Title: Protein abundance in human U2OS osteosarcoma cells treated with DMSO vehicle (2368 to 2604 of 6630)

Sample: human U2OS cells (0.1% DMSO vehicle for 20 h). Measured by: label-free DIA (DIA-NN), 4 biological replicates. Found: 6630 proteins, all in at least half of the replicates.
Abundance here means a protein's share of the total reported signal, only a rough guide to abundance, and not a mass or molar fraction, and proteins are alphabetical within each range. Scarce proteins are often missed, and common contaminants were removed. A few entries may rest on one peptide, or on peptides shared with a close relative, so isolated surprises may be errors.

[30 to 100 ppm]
AACS (Acetoacetyl-CoA synthetase) [Q86V21]
AARSD1 (Alanyl-tRNA editing protein Aarsd1) [Q9BTE6]
ABAT (4-aminobutyrate aminotransferase, mitochondrial) [P80404]
ABCC4 (ATP-binding cassette sub-family C member 4) [O15439]
ABCF2 (ATP-binding cassette sub-family F member 2) [Q9UG63]
ABI2 (Abl interactor 2) [Q9NYB9]
ACP2 (Lysosomal acid phosphatase) [P11117]
AGL (Glycogen debranching enzyme) [P35573]
AGO2 (Protein argonaute-2) [Q9UKV8]
AGPAT4 (1-acyl-sn-glycerol-3-phosphate acyltransferase delta) [Q9NRZ5]
AGTRAP (Type-1 angiotensin II receptor-associated protein) [Q6RW13]
AIDA (Axin interactor, dorsalization-associated protein) [Q96BJ3]
AIF1L (Allograft inflammatory factor 1-like) [Q9BQI0]
AK6 (Adenylate kinase isoenzyme 6) [Q9Y3D8]
ALG1 (Chitobiosyldiphosphodolichol beta-mannosyltransferase) [Q9BT22]
ANKLE2 (Ankyrin repeat and LEM domain-containing protein 2) [Q86XL3]
ANXA6 (Annexin A6) [P08133]
APOL2 (Apolipoprotein L2) [Q9BQE5]
APPL1 (DCC-interacting protein 13-alpha) [Q9UKG1]
ARFGAP2 (ADP-ribosylation factor GTPase-activating protein 2) [Q8N6H7]
ARFGAP3 (ADP-ribosylation factor GTPase-activating protein 3) [Q9NP61]
ARHGAP17 (Rho GTPase-activating protein 17) [Q68EM7]
ARID2 (AT-rich interactive domain-containing protein 2) [Q68CP9]
ARSA (Arylsulfatase A) [P15289]
ASAP1 (Arf-GAP with SH3 domain, ANK repeat and PH domain-containing protein 1) [Q9ULH1]
ATP2B1 (Plasma membrane calcium-transporting ATPase 1) [P20020]
ATP6V1G1 (V-type proton ATPase subunit G 1) [O75348]
ATP6V1H (V-type proton ATPase subunit H) [Q9UI12]
ATXN7L3B (Ataxin-7-like protein 3B) [Q96GX2]
AUP1 (Lipid droplet-regulating VLDL assembly factor AUP1) [Q9Y679]
AURKA (Aurora kinase A) [O14965]
BABAM2 (BRISC and BRCA1-A complex member 2) [Q9NXR7]
BCAM (Basal cell adhesion molecule) [P50895]
BICD2 (Protein bicaudal D homolog 2) [Q8TD16]
BPNT2 (Golgi-resident adenosine 3',5'-bisphosphate 3'-phosphatase) [Q9NX62]
BRI3BP (BRI3-binding protein) [Q8WY22]
BUD23 (18S rRNA (guanine-N(7))-methyltransferase) [O43709]
CADM1 (Cell adhesion molecule 1) [Q9BY67]
CBX1 (Chromobox protein homolog 1) [P83916]
CCDC22 (Coiled-coil domain-containing protein 22) [O60826]
CCNB1 (G2/mitotic-specific cyclin-B1) [P14635]
CD46 (Membrane cofactor protein) [P15529]
CDC42BPB (Serine/threonine-protein kinase MRCK beta) [Q9Y5S2]
CDC42EP1 (Cdc42 effector protein 1) [Q00587]
CDC42EP4 (Cdc42 effector protein 4) [Q9H3Q1]
CDK6 (Cyclin-dependent kinase 6) [Q00534]
CENPB (Major centromere autoantigen B) [P07199]
CEP170 (Centrosomal protein of 170 kDa) [Q5SW79]
CFDP1 (Craniofacial development protein 1) [Q9UEE9]
CHCHD6 (MICOS complex subunit MIC25) [Q9BRQ6]
CHID1 (Chitinase domain-containing protein 1) [Q9BWS9]
CHPF (Chondroitin sulfate synthase 2) [Q8IZ52]
CIT (Citron Rho-interacting kinase) [O14578]
CLASRP (CLK4-associating serine/arginine rich protein) [Q8N2M8]
CLIP2 (CAP-Gly domain-containing linker protein 2) [Q9UDT6]
CMC2 (COX assembly mitochondrial protein 2 homolog) [Q9NRP2]
CNOT3 (CCR4-NOT transcription complex subunit 3) [O75175]
COA7 (Cytochrome c oxidase assembly factor 7) [Q96BR5]
COMMD10 (COMM domain-containing protein 10) [Q9Y6G5]
COMMD6 (COMM domain-containing protein 6) [Q7Z4G1]
COPE (Coatomer subunit epsilon) [O14579]
COX7A2L (Cytochrome c oxidase subunit 7A2-like, mitochondrial) [O14548]
CPA4 (Carboxypeptidase A4) [Q9UI42]
CPSF1 (Cleavage and polyadenylation specificity factor subunit 1) [Q10570]
CPT2 (Carnitine O-palmitoyltransferase 2, mitochondrial) [P23786]
CRK (Adapter molecule crk) [P46108]
CSNK1A1 (Casein kinase I isoform alpha) [P48729]
CSNK1D (Casein kinase I isoform delta) [P48730]
CTSA (Lysosomal protective protein) [P10619]
CYB5R1 (NADH-cytochrome b5 reductase 1) [Q9UHQ9]
CZIB (CXXC motif containing zinc binding protein) [Q9NWV4]
DCTD (Deoxycytidylate deaminase) [P32321]
DCTPP1 (dCTP pyrophosphatase 1) [Q9H773]
DDX27 (Probable ATP-dependent RNA helicase DDX27) [Q96GQ7]
DKC1 (H/ACA ribonucleoprotein complex subunit DKC1) [O60832]
DNAJB2 (DnaJ homolog subfamily B member 2) [P25686]
DPH5 (Diphthine methyl ester synthase) [Q9H2P9]
DPM3 (Dolichol-phosphate mannosyltransferase subunit 3) [Q9P2X0]
DRG2 (Developmentally-regulated GTP-binding protein 2) [P55039]
ECI2 (Enoyl-CoA delta isomerase 2) [O75521]
EIF2B2 (Translation initiation factor eIF2B subunit beta) [P49770]
EIF2B5 (Translation initiation factor eIF2B subunit epsilon) [Q13144]
EMC4 (ER membrane protein complex subunit 4) [Q5J8M3]
EMG1 (Ribosomal RNA small subunit methyltransferase NEP1) [Q92979]
EML3 (Echinoderm microtubule-associated protein-like 3) [Q32P44]
EPHA2 (Ephrin type-A receptor 2) [P29317]
ERG28 (Ergosterol biosynthetic protein 28 homolog) [Q9UKR5]
EXOSC8 (Exosome complex component RRP43) [Q96B26]
FAHD1 (Oxaloacetate tautomerase FAHD1, mitochondrial) [Q6P587]
FAM162A (Protein FAM162A) [Q96A26]
FAM3C (Protein FAM3C) [Q92520]
FANCI (Fanconi anemia group I protein) [Q9NVI1]
FHOD1 (FH1/FH2 domain-containing protein 1) [Q9Y613]
FLOT2 (Flotillin-2) [Q14254]
GIGYF2 (GRB10-interacting GYF protein 2) [Q6Y7W6]
GMPR2 (GMP reductase 2) [Q9P2T1]
GNPDA1 (Glucosamine-6-phosphate deaminase 1) [P46926]
GPATCH4 (G patch domain-containing protein 4) [Q5T3I0]
GSDME (Gasdermin-E) [O60443]
GXYLT1 (Glucoside xylosyltransferase 1) [Q4G148]
GYG1 (Glycogenin-1) [P46976]
H2AC21 (Histone H2A type 2-B) [Q8IUE6]
HCCS (Holocytochrome c-type synthase) [P53701]
HEATR5B (HEAT repeat-containing protein 5B) [Q9P2D3]
HMBS (Porphobilinogen deaminase) [P08397]
HMGN5 (High mobility group nucleosome-binding domain-containing protein 5) [P82970]
HMOX1 (Heme oxygenase 1) [P09601]
HSD17B11 (Estradiol 17-beta-dehydrogenase 11) [Q8NBQ5]
IDI1 (Isopentenyl-diphosphate Delta-isomerase 1) [Q13907]
INF2 (Inverted formin-2) [Q27J81]
IRF2BP2 (Interferon regulatory factor 2-binding protein 2) [Q7Z5L9]
ITGA5 (Integrin alpha-5) [P08648]
KDM3B (Lysine-specific demethylase 3B) [Q7LBC6]
KGD4 (Alpha-ketoglutarate dehydrogenase component 4) [P82909]
KIF11 (Kinesin-like protein KIF11) [P52732]
KIFBP (KIF-binding protein) [Q96EK5]
KRR1 (KRR1 small subunit processome component homolog) [Q13601]
LDLRAP1 (Low density lipoprotein receptor adapter protein 1) [Q5SW96]
LIG3 (DNA ligase 3) [P49916]
LNPEP (Leucyl-cystinyl aminopeptidase) [Q9UIQ6]
LPCAT3 (Lysophospholipid acyltransferase 5) [Q6P1A2]
LZIC (Protein LZIC) [Q8WZA0]
MCCC2 (Methylcrotonoyl-CoA carboxylase beta chain, mitochondrial) [Q9HCC0]
MCRIP1 (Mapk-regulated corepressor-interacting protein 1) [C9JLW8]
MECR (Enoyl-[acyl-carrier-protein] reductase, mitochondrial) [Q9BV79]
MIX23 (Protein MIX23) [Q4VC31]
MMP14 (Matrix metalloproteinase-14) [P50281]
MRPL19 (Large ribosomal subunit protein bL19m) [P49406]
MRPL9 (Large ribosomal subunit protein bL9m) [Q9BYD2]
MRPS30 (Large ribosomal subunit protein mL65) [Q9NP92]
MRPS31 (Small ribosomal subunit protein mS31) [Q92665]
MRPS5 (Small ribosomal subunit protein uS5m) [P82675]
MRTFA (Myocardin-related transcription factor A) [Q969V6]
NCOR2 (Nuclear receptor corepressor 2) [Q9Y618]
NDUFB3 (NADH dehydrogenase [ubiquinone] 1 beta subcomplex subunit 3) [O43676]
NDUFB5 (NADH dehydrogenase [ubiquinone] 1 beta subcomplex subunit 5, mitochondrial) [O43674]
NDUFB9 (NADH dehydrogenase [ubiquinone] 1 beta subcomplex subunit 9) [Q9Y6M9]
NDUFS6 (NADH dehydrogenase [ubiquinone] iron-sulfur protein 6, mitochondrial) [O75380]
NECAP2 (Adaptin ear-binding coat-associated protein 2) [Q9NVZ3]
NEMF (Ribosome quality control complex subunit NEMF) [O60524]
NEU1 (Sialidase-1) [Q99519]
NFKB1 (Nuclear factor NF-kappa-B p105 subunit) [P19838]
NT5DC2 (5'-nucleotidase domain-containing protein 2) [Q9H857]
NTMT1 (N-terminal Xaa-Pro-Lys N-methyltransferase 1) [Q9BV86]
NUDCD3 (NudC domain-containing protein 3) [Q8IVD9]
NXF1 (Nuclear RNA export factor 1) [Q9UBU9]
OSGEP (tRNA N6-adenosine threonylcarbamoyltransferase) [Q9NPF4]
OSGEPL1 (tRNA N6-adenosine threonylcarbamoyltransferase, mitochondrial) [Q9H4B0]
PBXIP1 (Pre-B-cell leukemia transcription factor-interacting protein 1) [Q96AQ6]
PDCD11 (Protein RRP5 homolog) [Q14690]
PDXDC1 (Pyridoxal-dependent decarboxylase domain-containing protein 1) [Q6P996]
PEX19 (Peroxisomal biogenesis factor 19) [P40855]
PFKL (ATP-dependent 6-phosphofructokinase, liver type) [P17858]
PGM2L1 (Glucose 1,6-bisphosphate synthase) [Q6PCE3]
PIGS (GPI-anchor transamidase component PIGS) [Q96S52]
PITPNA (Phosphatidylinositol transfer protein alpha isoform) [Q00169]
PLEKHA5 (Pleckstrin homology domain-containing family A member 5) [Q9HAU0]
PLK1 (Serine/threonine-protein kinase PLK1) [P53350]
PPFIBP1 (Liprin-beta-1) [Q86W92]
PPP2R5E (Serine/threonine-protein phosphatase 2A 56 kDa regulatory subunit epsilon isoform) [Q16537]
PPP4R3B (Serine/threonine-protein phosphatase 4 regulatory subunit 3B) [Q5MIZ7]
PRIM1 (DNA primase small subunit) [P49642]
PRIM2 (DNA primase large subunit) [P49643]
PRPF38A (Pre-mRNA-splicing factor 38A) [Q8NAV1]
PSMB8 (Proteasome subunit beta type-8) [P28062]
PTCD3 (Small ribosomal subunit protein mS39) [Q96EY7]
PTGFRN (Prostaglandin F2 receptor negative regulator) [Q9P2B2]
PTRH2 (Peptidyl-tRNA hydrolase 2, mitochondrial) [Q9Y3E5]
PVR (Poliovirus receptor) [P15151]
PXN (Paxillin) [P49023]
RAB3B (Ras-related protein Rab-3B) [P20337]
RABL3 (Rab-like protein 3) [Q5HYI8]
RAD50 (DNA repair protein RAD50) [Q92878]
RAP2B (Ras-related protein Rap-2b) [P61225]
RAVER1 (Ribonucleoprotein PTB-binding 1) [Q8IY67]
RBM10
RHEB (GTP-binding protein Rheb) [Q15382]
RNASEH2A (Ribonuclease H2 subunit A) [O75792]
RNF20 (E3 ubiquitin-protein ligase BRE1A) [Q5VTR2]
RNPS1 (RNA-binding protein with serine-rich domain 1) [Q15287]
ROCK1 (Rho-associated protein kinase 1) [Q13464]
RPIA (Ribose-5-phosphate isomerase) [P49247]
RPP14 (Ribonuclease P protein subunit p14) [O95059]
RPS6KA3 (Ribosomal protein S6 kinase alpha-3) [P51812]
RPUSD2 (Pseudouridylate synthase RPUSD2) [Q8IZ73]
RRAS2 (Ras-related protein R-Ras2) [P62070]
SAP30BP (SAP30-binding protein) [Q9UHR5]
SARS2 (Serine--tRNA ligase, mitochondrial) [Q9NP81]
SCYL1 (N-terminal kinase-like protein) [Q96KG9]
SDC4 (Syndecan-4) [P31431]
SEC23IP (SEC23-interacting protein) [Q9Y6Y8]
SEC61A2 (Protein transport protein Sec61 subunit alpha isoform 2) [Q9H9S3]
SEC61G (Protein transport protein Sec61 subunit gamma) [P60059]
SEPTIN5 (Septin-5) [Q99719]
SERPINB1 (Leukocyte elastase inhibitor) [P30740]
SGPP1 (Sphingosine-1-phosphate phosphatase 1) [Q9BX95]
SH3BP4 (SH3 domain-binding protein 4) [Q9P0V3]
SH3KBP1 (SH3 domain-containing kinase-binding protein 1) [Q96B97]
SP1 (Transcription factor Sp1) [P08047]
SRSF9 (Serine/arginine-rich splicing factor 9) [Q13242]
STAM (Signal transducing adapter molecule 1) [Q92783]
SUPT4H1 (Transcription elongation factor SPT4) [P63272]
TAB1 (TGF-beta-activated kinase 1 and MAP3K7-binding protein 1) [Q15750]
TACO1 (Translational activator of cytochrome c oxidase 1) [Q9BSH4]
TAP2 (Antigen peptide transporter 2) [Q03519]
TAPBP (Tapasin) [O15533]
TBRG4 (FAST kinase domain-containing protein 4) [Q969Z0]
THYN1 (Thymocyte nuclear protein 1) [Q9P016]
TLN2 (Talin-2) [Q9Y4G6]
TMED1 (Transmembrane emp24 domain-containing protein 1) [Q13445]
TP53BP1 (TP53-binding protein 1) [Q12888]
TP53I11 (Tumor protein p53-inducible protein 11) [O14683]
TRIP6 (Thyroid receptor-interacting protein 6) [Q15654]
TRIR (Telomerase RNA component interacting RNase) [Q9BQ61]
TUBB1 (Tubulin beta-1 chain) [Q9H4B7]
TUT1 (Speckle targeted PIP5K1A-regulated poly(A) polymerase) [Q9H6E5]
TWSG1 (Twisted gastrulation protein homolog 1) [Q9GZX9]
UBL4A (Ubiquitin-like protein 4A) [P11441]
UBQLN2 (Ubiquilin-2) [Q9UHD9]
USP19 (Ubiquitin carboxyl-terminal hydrolase 19) [O94966]
UTP3 (Something about silencing protein 10) [Q9NQZ2]
UTRN (Utrophin) [P46939]
VAC14 (Protein VAC14 homolog) [Q08AM6]
VIPAS39 (Spermatogenesis-defective protein 39 homolog) [Q9H9C1]
VKORC1L1 (Vitamin K epoxide reductase complex subunit 1-like protein 1) [Q8N0U8]
VMA21 (Vacuolar ATPase assembly integral membrane protein VMA21) [Q3ZAQ7]
WDFY1 (WD repeat and FYVE domain-containing protein 1) [Q8IWB7]
WDR33 (pre-mRNA 3' end processing protein WDR33) [Q9C0J8]
WDR5 (WD repeat-containing protein 5) [P61964]
WDR54 (WD repeat-containing protein 54) [Q9H977]
WIZ (Protein Wiz) [O95785]
XAB2 (Pre-mRNA-splicing factor SYF1) [Q9HCS7]
YARS2 (Tyrosine--tRNA ligase, mitochondrial) [Q9Y2Z4]
YTHDF3 (YTH domain-containing family protein 3) [Q7Z739]
ZFP36L1 (mRNA decay activator protein ZFP36L1) [Q07352]
ZFYVE19 (Abscission/NoCut checkpoint regulator) [Q96K21]
ZNF22 (Zinc finger protein 22) [P17026]